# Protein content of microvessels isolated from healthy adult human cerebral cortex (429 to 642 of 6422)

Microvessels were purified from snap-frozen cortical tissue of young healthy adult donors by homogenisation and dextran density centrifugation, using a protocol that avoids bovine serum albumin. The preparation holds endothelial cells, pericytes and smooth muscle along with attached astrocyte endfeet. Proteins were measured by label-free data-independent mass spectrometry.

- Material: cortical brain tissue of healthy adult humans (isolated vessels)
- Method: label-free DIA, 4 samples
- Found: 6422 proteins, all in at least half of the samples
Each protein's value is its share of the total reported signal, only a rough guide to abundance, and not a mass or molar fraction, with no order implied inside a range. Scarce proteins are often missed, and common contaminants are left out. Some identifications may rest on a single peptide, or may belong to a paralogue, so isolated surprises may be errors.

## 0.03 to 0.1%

| gene name | name |
| --- | --- |
| ACADM | Medium-chain specific acyl-CoA dehydrogenase, mitochondrial |
| ADAR | Double-stranded RNA-specific adenosine deaminase |
| AIFM1 | Apoptosis-inducing factor 1, mitochondrial |
| ALDH6A1 | Methylmalonate-semialdehyde/malonate-semialdehyde dehydrogenase [acylating], mitochondrial |
| ALDH7A1 | Alpha-aminoadipic semialdehyde dehydrogenase |
| ANXA11 | Annexin A11 |
| ANXA3 | Annexin A3 |
| APOE | Apolipoprotein E |
| ARF5 | ADP-ribosylation factor 5 |
| ARHGAP1 | Rho GTPase-activating protein 1 |
| ARL6IP5 | PRA1 family protein 3 |
| ATP2B2 | Plasma membrane calcium-transporting ATPase 2 |
| ATP5PO | ATP synthase peripheral stalk subunit OSCP, mitochondrial |
| B2M | Beta-2-microglobulin |
| BGN | Biglycan |
| BST2 | Bone marrow stromal antigen 2 |
| C3 | Complement C3 |
| CAP1 | Adenylyl cyclase-associated protein 1 |
| CAVIN2 | Caveolae-associated protein 2 |
| CAVIN3 | Caveolae-associated protein 3 |
| CCAR2 | Cell cycle and apoptosis regulator protein 2 |
| CD34 | Hematopoietic progenitor cell antigen CD34 |
| CD44 | CD44 antigen |
| CDC42 | Cell division control protein 42 homolog |
| CKAP4 | Cytoskeleton-associated protein 4 |
| CLEC14A | C-type lectin domain family 14 member A |
| CLPTM1 | Putative lipid scramblase CLPTM1 |
| COPA | Coatomer subunit alpha |
| CRYAB | Alpha-crystallin B chain |
| CTBP1 | C-terminal-binding protein 1 |
| CTSB | Cathepsin B |
| CYC1 | Cytochrome c1, heme protein, mitochondrial |
| DDB1 | DNA damage-binding protein 1 |
| DDX17 | Probable ATP-dependent RNA helicase DDX17 |
| DLD | Dihydrolipoyl dehydrogenase, mitochondrial |
| DNM2 | Dynamin-2 |
| ECHS1 | Enoyl-CoA hydratase, mitochondrial |
| EFTUD2 | 116 kDa U5 small nuclear ribonucleoprotein component |
| EHD3 | EH domain-containing protein 3 |
| ENO2 | Gamma-enolase |
| EPB41L2 | Band 4.1-like protein 2 |
| FGA | Fibrinogen alpha chain |
| FGG | Fibrinogen gamma chain |
| FH | Fumarate hydratase, mitochondrial |
| GNA11 | Guanine nucleotide-binding protein subunit alpha-11 |
| GNAI3 | Guanine nucleotide-binding protein G(i) subunit alpha-3 |
| GNAQ | Guanine nucleotide-binding protein G(q) subunit alpha |
| GSTP1 | Glutathione S-transferase P |
| HADH | Hydroxyacyl-coenzyme A dehydrogenase, mitochondrial |
| HLA-C | HLA class I histocompatibility antigen, C alpha chain |
| HLA-DRB1 | HLA class II histocompatibility antigen, DRB1 beta chain |
| HMGB1 | High mobility group protein B1 |
| HSD17B10 | 3-hydroxyacyl-CoA dehydrogenase type-2 |
| ILVBL | 2-hydroxyacyl-CoA lyase 2 |
| ITIH5 | Inter-alpha-trypsin inhibitor heavy chain H5 |
| JAM3 | Junctional adhesion molecule C |
| LNPK | Endoplasmic reticulum junction formation protein lunapark |
| LYZ | Lysozyme C |
| MAP1B | Microtubule-associated protein 1B |
| MARCKS | Myristoylated alanine-rich C-kinase substrate |
| MYH9 | Myosin-9 |
| NCLN | BOS complex subunit NCLN |
| NDRG2 | Protein NDRG2 |
| NDUFS3 | NADH dehydrogenase [ubiquinone] iron-sulfur protein 3, mitochondrial |
| OGDH | 2-oxoglutarate dehydrogenase complex component E1 |
| OMG | Oligodendrocyte-myelin glycoprotein |
| PARP1 | Poly [ADP-ribose] polymerase 1 |
| PCBP1 | Poly(rC)-binding protein 1 |
| PCSK1N | ProSAAS |
| PDGFRB | Platelet-derived growth factor receptor beta |
| PGRMC2 | Membrane-associated progesterone receptor component 2 |
| PHF5A | PHD finger-like domain-containing protein 5A |
| PLLP | Plasmolipin |
| PLXNB2 | Plexin-B2 |
| PPP3CA | Protein phosphatase 3 catalytic subunit alpha |
| PRKACA | cAMP-dependent protein kinase catalytic subunit alpha |
| PRKAR2A | cAMP-dependent protein kinase type II-alpha regulatory subunit |
| RALB | Ras-related protein Ral-B |
| REEP5 | Receptor expression-enhancing protein 5 |
| RPL14 | Large ribosomal subunit protein eL14 |
| RPL27 | Large ribosomal subunit protein eL27 |
| RPL3 | Large ribosomal subunit protein uL3 |
| RPL30 | Large ribosomal subunit protein eL30 |
| RPL6 | Large ribosomal subunit protein eL6 |
| RPL9 | Large ribosomal subunit protein uL6 |
| RPN2 | Dolichyl-diphosphooligosaccharide--protein glycosyltransferase subunit 2 |
| RPS14 | Small ribosomal subunit protein uS11 |
| RPS20 | Small ribosomal subunit protein uS10 |
| RPS25 | Small ribosomal subunit protein eS25 |
| RPS26 | Small ribosomal subunit protein eS26 |
| RSU1 | Ras suppressor protein 1 |
| RTN4 | Reticulon-4 |
| S100A11 | Protein S100-A11 |
| SCCPDH | Saccharopine dehydrogenase-like oxidoreductase |
| SDHB | Succinate dehydrogenase [ubiquinone] iron-sulfur subunit, mitochondrial |
| SEPTIN11 | Septin-11 |
| SERPINH1 | Serpin H1 |
| SH3GL2 | Endophilin-A1 |
| SLC25A11 | Mitochondrial 2-oxoglutarate/malate carrier protein |
| SLC6A13 | Sodium- and chloride-dependent GABA transporter 2 |
| SLC7A1 | High affinity cationic amino acid transporter 1 |
| SNRNP200 | U5 small nuclear ribonucleoprotein 200 kDa helicase |
| SNRPD1 | Small nuclear ribonucleoprotein Sm D1 |
| SNRPD3 | Small nuclear ribonucleoprotein Sm D3 |
| SNTB1 | Beta-1-syntrophin |
| SORBS1 | Sorbin and SH3 domain-containing protein 1 |
| SPCS2 | Signal peptidase complex subunit 2 |
| SRP14 | Signal recognition particle 14 kDa protein |
| SRSF4 | Serine/arginine-rich splicing factor 4 |
| SSR1 | Translocon-associated protein subunit alpha |
| STX12 | Syntaxin-12 |
| SUCLA2 | Succinate--CoA ligase [ADP-forming] subunit beta, mitochondrial |
| SYP | Synaptophysin |
| SYT1 | Synaptotagmin-1 |
| TFAM | Transcription factor A, mitochondrial |
| TGM2 | Protein-glutamine gamma-glutamyltransferase 2 |
| TKT | Transketolase |
| TMT1A | Thiol S-methyltransferase TMT1A |
| TNS1 | Tensin-1 |
| TOMM70 | Mitochondrial import receptor subunit TOM70 |
| TTYH1 | Protein tweety homolog 1 |
| UBA1 | Ubiquitin-like modifier-activating enzyme 1 |
| VSNL1 | Visinin-like protein 1 |

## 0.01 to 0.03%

| symbol | description |
| --- | --- |
| ADD1 | Alpha-adducin |
| ADD3 | Gamma-adducin |
| ALDH3A2 | Aldehyde dehydrogenase family 3 member A2 |
| ALDH4A1 | Delta-1-pyrroline-5-carboxylate dehydrogenase, mitochondrial |
| ALDOC | Fructose-bisphosphate aldolase C |
| AMPH | Amphiphysin |
| ANXA7 | Annexin A7 |
| ARPC1A | Actin-related protein 2/3 complex subunit 1A |
| ATL3 | Atlastin-3 |
| ATP5F1D | ATP synthase F(1) complex subunit delta, mitochondrial |
| ATP6AP1 | V-type proton ATPase subunit S1 |
| ATP6V1B2 | V-type proton ATPase subunit B, brain isoform |
| BRI3BP | BRI3-binding protein |
| CBR1 | Carbonyl reductase [NADPH] 1 |
| CCT6B | T-complex protein 1 subunit zeta-2 |
| CSNK2A1 | Casein kinase II subunit alpha |
| CYBRD1 | Plasma membrane ascorbate-dependent reductase CYBRD1 |
| DDX1 | ATP-dependent RNA helicase DDX1 |
| DNAJB11 | DnaJ homolog subfamily B member 11 |
| ENPP6 | Glycerophosphocholine cholinephosphodiesterase ENPP6 |
| FARSB | Phenylalanine--tRNA ligase beta subunit |
| FUNDC2 | FUN14 domain-containing protein 2 |
| GNA13 | Guanine nucleotide-binding protein subunit alpha-13 |
| GPI | Glucose-6-phosphate isomerase |
| HAS1 | Hyaluronan synthase 1 |
| HDGFL3 | Hepatoma-derived growth factor-related protein 3 |
| HM13 | Signal peptide peptidase |
| HVCN1 | Voltage-gated hydrogen channel 1 |
| IDH3G | Isocitrate dehydrogenase [NAD] subunit gamma, mitochondrial |
| IGHG2 | Immunoglobulin heavy constant gamma 2 |
| IGSF8 | Immunoglobulin superfamily member 8 |
| ISYNA1 | Inositol-3-phosphate synthase 1 |
| KATNAL2 | Katanin p60 ATPase-containing subunit A-like 2 |
| KBTBD11 | Kelch repeat and BTB domain-containing protein 11 |
| LAMA4 | Laminin subunit alpha-4 |
| LANCL1 | Glutathione S-transferase LANCL1 |
| LRP1 | Prolow-density lipoprotein receptor-related protein 1 |
| LRPPRC | Leucine-rich PPR motif-containing protein, mitochondrial |
| LSAMP | Limbic system-associated membrane protein |
| MAPK1 | Mitogen-activated protein kinase 1 |
| MBOAT7 | Membrane-bound acylglycerophosphatidylinositol O-acyltransferase MBOAT7 |
| MOGS | Mannosyl-oligosaccharide glucosidase |
| MYOF | Myoferlin |
| NDUFA10 | NADH dehydrogenase [ubiquinone] 1 alpha subcomplex subunit 10, mitochondrial |
| NDUFS4 | NADH dehydrogenase [ubiquinone] iron-sulfur protein 4, mitochondrial |
| NECTIN2 | Nectin-2 |
| NOMO1 | BOS complex subunit NOMO1 |
| NSDHL | Sterol-4-alpha-carboxylate 3-dehydrogenase, decarboxylating |
| NUP155 | Nuclear pore complex protein Nup155 |
| NUP93 | Nuclear pore complex protein Nup93 |
| OXCT1 | Succinyl-CoA:3-ketoacid coenzyme A transferase 1, mitochondrial |
| PALM | Paralemmin-1 |
| PGAM1 | Phosphoglycerate mutase 1 |
| POLR2A | DNA-directed RNA polymerase II subunit RPB1 |
| PPA2 | Inorganic pyrophosphatase 2, mitochondrial |
| PRDX5 | Peroxiredoxin-5, mitochondrial |
| PRDX6 | Peroxiredoxin-6 |
| PRELP | Prolargin |
| PRKDC | DNA-dependent protein kinase catalytic subunit |
| PRPF19 | Pre-mRNA-processing factor 19 |
| RAB14 | Ras-related protein Rab-14 |
| RAB5C | Ras-related protein Rab-5C |
| RDH11 | Retinol dehydrogenase 11 |
| RPL12 | Large ribosomal subunit protein uL11 |
| RPL7A | Large ribosomal subunit protein eL8 |
| RPLP0 | Large ribosomal subunit protein uL10 |
| RUVBL1 | RuvB-like 1 |
| RUVBL2 | RuvB-like 2 |
| S100A9 | Protein S100-A9 |
| SAMM50 | Sorting and assembly machinery component 50 homolog |
| SERPINB6 | Serpin B6 |
| SHMT2 | Serine hydroxymethyltransferase, mitochondrial |
| SLC12A2 | Solute carrier family 12 member 2 |
| SLC16A1 | Monocarboxylate transporter 1 |
| SLC25A22 | Mitochondrial glutamate carrier 1 |
| SLC30A1 | Proton-coupled zinc antiporter SLC30A1 |
| SMU1 | WD40 repeat-containing protein SMU1 |
| SNRPA1 | U2 small nuclear ribonucleoprotein A' |
| SRSF9 | Serine/arginine-rich splicing factor 9 |
| SSBP1 | Single-stranded DNA-binding protein, mitochondrial |
| STT3A | Dolichyl-diphosphooligosaccharide--protein glycosyltransferase subunit STT3A |
| SYNGR1 | Synaptogyrin-1 |
| TJP1 | Tight junction protein 1 |
| TMED4 | Transmembrane emp24 domain-containing protein 4 |
| TMEM109 | Voltage-gated monoatomic cation channel TMEM109 |
| TOMM20 | Mitochondrial import receptor subunit TOM20 homolog |
| TRIM28 | Transcription intermediary factor 1-beta |
| TXNDC5 | Thioredoxin domain-containing protein 5 |
| UBQLN1 | Ubiquilin-1 |
| UFL1 | E3 UFM1-protein ligase 1 |
| VPS26A | Vacuolar protein sorting-associated protein 26A |